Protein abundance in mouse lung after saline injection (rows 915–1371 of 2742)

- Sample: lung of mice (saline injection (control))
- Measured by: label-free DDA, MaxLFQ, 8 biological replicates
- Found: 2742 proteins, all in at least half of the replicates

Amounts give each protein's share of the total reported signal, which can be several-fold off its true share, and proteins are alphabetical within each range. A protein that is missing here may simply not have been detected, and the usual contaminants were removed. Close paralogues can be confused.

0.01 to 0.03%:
Abce1 [P61222]; Acad9 [Q8JZN5]; Acads [Q07417]; Acadsb [Q9DBL1]; Acot7 [Q91V12]; Acot9 [Q9R0X4]; Acsl1 [P41216]; Acsl5 [Q8JZR0]; Acss1 [Q99NB1]; Actl6a [Q9Z2N8]; Actr1b [Q8R5C5]; Adam10 [O35598]; Add3 [Q9QYB5]; Ahcyl2 [Q68FL4]; Aifm1 [Q9Z0X1].
Aimp1 [P31230]; Aimp2 [Q8R010]; Akr1b8 [P45377]; Aldh1a7 [O35945]; Aldh3a2 [P47740]; Ano6 [Q6P9J9]; Anp32b [Q9EST5]; Anp32e [P97822]; Anxa11 [P97384]; Aoc3 [O70423]; Ap2a1 [P17426]; Apeh [Q8R146]; Apmap [Q9D7N9]; Apoc1 [P34928]; App [P12023].
Appl1 [Q8K3H0]; Arf6 [P62331]; Arfip1 [G5E8V9]; Arhgef1 [Q61210]; Arhgef7 [Q9ES28]; Arpc1a [Q9R0Q6]; Arrb1 [Q8BWG8]; Asah1 [Q9WV54]; Ass1 [P16460]; Atic [Q9CWJ9]; Atp5mk [Q78IK2]; Atp6v1h [Q8BVE3]; Atp8a1 [P70704]; Bcat2 [O35855]; Blmh [Q8R016].
Blvra [Q9CY64]; Bsg [P18572]; Btf3l4 [Q9CQH7]; Bzw1 [Q9CQC6]; C4b [P01029]; C9 [P06683]; Cand1 [Q6ZQ38]; Caprin1 [Q60865]; Cast [P51125]; Cavin3 [Q91VJ2]; Cbr3 [Q8K354]; Cbx3 [P23198]; Ccdc47 [Q9D024]; Cdh1 [P09803]; Cdipt [Q8VDP6].
Cfb [P04186]; Cfl2 [P45591]; Chchd3 [Q9CRB9]; Chi3l1 [Q61362]; Ckmt1 [P30275]; Ckmt2 [Q6P8J7]; Clint1 [Q99KN9]; Clip1 [Q922J3]; Cltb [Q6IRU5]; Clu [Q06890]; Cnn3 [Q9DAW9]; Col6a1 [Q04857]; Cops4 [O88544]; Cops6 [O88545]; Copz1 [P61924].
Cpne3 [Q8BT60]; Cpox [P36552]; Cpt1a [P97742]; Cpt2 [P52825]; Cr1l [Q64735]; Cse1l [Q9ERK4]; Csnk2a1 [Q60737]; Cspg4 [Q8VHY0]; Csrp3 [P50462]; Ctsz [Q9WUU7]; Cttn [Q60598]; Cyfip1 [Q7TMB8]; Cyrib [Q921M7]; Dars1 [Q922B2]; Dbnl [Q62418].
Dcxr [Q91X52]; Ddb1 [Q3U1J4]; Ddx1 [Q91VR5]; Ddx17 [Q501J6]; Dek [Q7TNV0]; Dhrs7 [Q9CXR1]; Dhx15 [O35286]; Diaph1 [O08808]; Dlg1 [Q811D0]; Dnaja2 [Q9QYJ0]; Dnajc8 [Q6NZB0]; Dnm1l [Q8K1M6]; Dpp3 [Q99KK7]; Dusp3 [Q9D7X3]; Dync1li2 [Q6PDL0].
Dynll2 [Q9D0M5]; Ece1 [Q4PZA2]; Edf1 [Q9JMG1]; Eef1a2 [P62631]; Efhd2 [Q9D8Y0]; Ehd3 [Q9QXY6]; Eif2s1 [Q6ZWX6]; Eif3a [P23116]; Eif3c [Q8R1B4]; Eif3d [O70194]; Eif3f [Q9DCH4]; Eif3h [Q91WK2]; Eif3i [Q9QZD9]; Eif3j1 [Q3UGC7]; Eif3l [Q8QZY1].
Eif4e [P63073]; Eif4g1 [Q6NZJ6]; Eif4h [Q9WUK2]; Eif5 [P59325]; Eif5b [Q05D44]; Elmo1 [Q8BPU7]; Elob [P62869]; Eml1 [Q05BC3]; Entpd1 [P55772]; Esyt2 [Q3TZZ7]; Etfdh [Q921G7]; Ewsr1 [Q61545]; Fabp3 [P11404]; Fam162a [Q9D6U8]; Fhod1 [Q6P9Q4].
Flot1 [O08917]; Fubp1 [Q91WJ8]; Fus [P56959]; Gbe1 [Q9D6Y9]; Gbp2 [Q9Z0E6]; Gc [P21614]; Gclc [P97494]; Gclm [O09172]; Get3 [O54984]; Glipr2 [Q9CYL5]; Gna13 [P27601]; Gnao1 [P18872]; Gnas [P63094]; Gpd1l [Q3ULJ0]; Gps1 [Q99LD4].
Grb2 [Q60631]; Gsk3b [Q9WV60]; Gspt1 [Q8R050]; H1-1 [P43275]; H2-Ab1 [P06345]; Hars1 [Q61035]; Hdac1 [O09106]; Hebp1 [Q9R257]; Hibch [Q8QZS1]; Hint2 [Q9D0S9]; Hip1 [Q8VD75]; Hmox2 [O70252]; Hsd17b10 [O08756]; Hspa1b [P17879]; Hspg2 [Q05793].
Hyal2 [O35632]; Iars2 [Q8BIJ6]; Idh3g [P70404]; Ifitm3 [Q9CQW9]; Ilf2 [Q9CXY6]; Impdh1 [P50096]; Inhca [Q9DBD0]; Isoc1 [Q91V64]; Itpa [Q9D892]; Kank2 [Q8BX02]; Kars1 [Q99MN1]; Kctd12 [Q6WVG3]; Khdrbs1 [Q60749]; Lama4 [P97927]; Lamb1 [P02469].
Lamc1 [P02468]; Lamp1 [P11438]; Lamp3 [Q7TST5]; Lars1 [Q8BMJ2]; Letm1 [Q9Z2I0]; Lima1 [Q9ERG0]; Lin7c [O88952]; Llgl2 [Q3TJ91]; Lman2 [Q9DBH5]; Lmnb2 [P21619]; Lpcat1 [Q3TFD2]; Lrpap1 [P55302]; Lsm4 [Q9QXA5]; Lsp1 [P19973]; Magoh [P61327].
Map2k1 [P31938]; Mapt [P10637]; Mars1 [Q68FL6]; Mat2a [Q3THS6]; Matr3 [Q8K310]; Mcts1 [Q9DB27]; Me1 [P06801]; Metap2 [O08663]; Mettl26 [Q9DCS2]; Mmut [P16332]; Mpo [P11247]; Mpp2 [Q9WV34]; Mtap [Q9CQ65]; Mtdh [Q80WJ7]; Mvp [Q9EQK5].
Myadm [O35682]; Myl3 [P09542]; Myo6 [Q64331]; Naalad2 [Q9CZR2]; Naca [P70670]; Nans [Q99J77]; Nars1 [Q8BP47]; Naxe [Q8K4Z3]; Nckap1 [P28660]; Ndrg2 [Q9QYG0]; Ndufa13 [Q9ERS2]; Ndufa9 [Q9DC69]; Ndufb10 [Q9DCS9]; Ndufb11 [O09111]; Ndufb6 [Q3UIU2].
Ndufb8 [Q9D6J5]; Ndufs2 [Q91WD5]; Ndufs6 [P52503]; Ndufs8 [Q8K3J1]; Ndufv1 [Q91YT0]; Nherf1 [P70441]; Niban1 [Q3UW53]; Nipsnap2 [O55126]; Nono [Q99K48]; Nqo2 [Q9JI75]; Nsfl1c [Q9CZ44]; Numa1 [E9Q7G0]; Ola1 [Q9CZ30]; Ostf1 [Q62422]; Oxct1 [Q9D0K2].
Pafah1b1 [P63005]; Paics [Q9DCL9]; Pald1 [P70261]; Pard6b [Q9JK83]; Pawr [Q925B0]; Pc [Q05920]; Pcyox1 [Q9CQF9]; Pdcd5 [P56812]; Pea15 [Q62048]; Pgm1 [Q9D0F9]; Pgm5 [Q8BZF8]; Pgrmc1 [O55022]; Picalm [Q7M6Y3]; Pin1 [Q9QUR7]; Pitpna [P53810].
Plcb3 [P51432]; Plod3 [Q9R0E1]; Plxdc2 [Q9DC11]; Ppa1 [Q9D819]; Ppic [P30412]; Ppl [Q9R269]; Ppme1 [Q8BVQ5]; Ppp1r14a [Q91VC7]; Ppp2r5a [Q6PD03]; Ppp3ca [P63328]; Prkacb [P68181]; Psmb6 [Q60692]; Psmb7 [P70195]; Psmb9 [P28076]; Psmd12 [Q9D8W5].
Psmd13 [Q9WVJ2]; Psmd14 [O35593]; Psmd3 [P14685]; Psmd5 [Q8BJY1]; Psmd8 [Q9CX56]; Ptk7 [Q8BKG3]; Pura [P42669]; Purb [O35295]; Qdpr [Q8BVI4]; Rab18 [P35293]; Rab5a [Q9CQD1]; Rab6a [P35279]; Rab8a [P55258]; Rab8b [P61028]; Ranbp2 [Q9ERU9].
Rhoc [Q62159]; Rit1 [P70426]; Rock2 [P70336]; Rpl13a [P19253]; Rpl18a [P62717]; Rps6ka3 [P18654]; RTRAF [Q9CQE8]; Ruvbl1 [P60122]; Sacm1l [Q9EP69]; Sar1a [P36536]; Sars1 [P26638]; Scrn1 [Q9CZC8]; Sec23a [Q01405]; Sec23ip [Q6NZC7]; Sec31a [Q3UPL0].
Sec61a1 [P61620]; Sec61b [Q9CQS8]; Sephs1 [Q8BH69]; Serpinb1a [Q9D154]; Serpinf2 [Q61247]; Serping1 [P97290]; Sf3a3 [Q9D554]; Sf3b1 [Q99NB9]; Sf3b3 [Q921M3]; Sftpb [P50405]; Sftpc [P21841]; Sh3glb1 [Q9JK48]; Shank3 [Q4ACU6]; Slc25a1 [Q8JZU2]; Slc25a10 [Q9QZD8].
Slc25a12 [Q8BH59]; Slc3a2 [P10852]; Slc44a2 [Q8BY89]; Slk [O54988]; Smc3 [Q9CW03]; Snrpa [Q62189]; Snrpb [P27048]; Snrpd2 [P62317]; Snx1 [Q9WV80]; Snx5 [Q9D8U8]; Sort1 [Q6PHU5]; Spcs2 [Q9CYN2]; Sqor [Q9R112]; Srrt [Q99MR6]; Srsf1 [Q6PDM2].
Srsf6 [Q3TWW8]; Ssr1 [Q9CY50]; Stat1 [P42225]; Stk24 [Q99KH8]; Stom [P54116]; Stxbp2 [Q64324]; Sub1 [P11031]; Suclg2 [Q9Z2I8]; Swap70 [Q6A028]; Sypl1 [O09117]; Tars1 [Q9D0R2]; Tbca [P48428]; Tcea1 [P10711]; Tecr [Q9CY27]; Thrap3 [Q569Z6].
Tm9sf3 [Q9ET30]; Tmed2 [Q9R0Q3]; Tmod1 [P49813]; Tmx3 [Q8BXZ1]; Tnks1bp1 [P58871]; Tnpo1 [Q8BFY9]; Tor1aip1 [Q921T2]; Tpd52l2 [Q9CYZ2]; Tppp [Q7TQD2]; Trappc3 [O55013]; Tsn [Q62348]; Tubb4a [Q9D6F9]; Tubb6 [Q922F4]; Twf2 [Q9Z0P5]; Txndc12 [Q9CQU0].
Uap1l1 [Q3TW96]; Uggt1 [Q6P5E4]; Uso1 [Q9Z1Z0]; Usp14 [Q9JMA1]; Usp5 [P56399]; Vars1 [Q9Z1Q9]; Vps4b [P46467]; Vtn [P29788]; Xpnpep1 [Q6P1B1]; Yes1 [Q04736]; Ykt6 [Q9CQW1].

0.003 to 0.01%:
Abhd12 [Q99LR1]; Acaca [Q5SWU9]; Adgrf5 [G5E8Q8]; Adprs [Q8CG72]; Adss2 [P46664]; Afdn [Q9QZQ1]; Ahsa1 [Q8BK64]; Akr7a2 [Q8CG76]; Arpc5l [Q9D898]; Arpp19 [P56212]; Atp5mf [P56135]; Cacybp [Q9CXW3]; Ccdc6 [D3YZP9]; Cemip2 [Q5FWI3]; Clec14a [Q8VCP9]; Comt [O88587]; Cops2 [P61202]; Cops5 [O35864]; Ctbp1 [O88712]; Dazap1 [Q9JII5]; Dctn3 [Q9Z0Y1]; Dnajc3 [Q91YW3]; Eng [Q63961]; Epb41 [P48193]; Epn2 [Q8CHU3]; Eps8l2 [Q99K30]; Fabp4 [P04117].
Farsb [Q9WUA2]; Fbl [P35550]; Flot2 [Q60634]; Fn1 [P11276]; Gars1 [Q9CZD3]; Git1 [Q68FF6]; Glul [P15105]; Hnrnph2 [P70333]; Ide [Q9JHR7]; Ighg2b [P01867]; Ilf3 [Q9Z1X4]; Ist1 [Q9CX00]; Itih3 [Q61704]; Mgll [O35678]; Mpc1 [P63030]; Mrc2 [Q64449]; Mybbp1a [Q7TPV4]; Ndufa3 [Q9CQ91]; Ndufb3 [Q9CQZ6]; Nedd4 [P46935]; Npepps [Q11011]; Nudt21 [Q9CQF3]; Nutf2 [P61971]; Palld [Q9ET54]; Parp3 [Q3ULW8]; Pdcd6 [P12815]; Pfkm [P47857].
Plscr3 [Q9JIZ9]; Ppa2 [Q91VM9]; Ppp1r2 [Q9DCL8]; Prkaa1 [Q5EG47]; Psmb3 [Q9R1P1]; Puf60 [Q3UEB3]; Qars1 [Q8BML9]; Rab21 [P35282]; Rab35 [Q6PHN9]; Rai14 [Q9EP71]; Rnpep [Q8VCT3]; Rock1 [P70335]; Sbds [P70122]; Slc25a24 [Q8BMD8]; Smap1 [Q91VZ6]; Smarca5 [Q91ZW3]; Snrnp200 [Q6P4T2]; Srp54 [P14576]; Stk4 [Q9JI11]; Stxbp1 [O08599]; Tfam [P40630]; Tgfb1i1 [Q62219]; Tns2 [Q8CGB6]; Tra2b [P62996]; Trip10 [Q8CJ53]; Ttr [P07309]; Tubb1 [A2AQ07].
Uaca [Q8CGB3]; Uba2 [Q9Z1F9]; Uba5 [Q8VE47]; Ube2z [Q3UE37]; Xpo1 [Q6P5F9].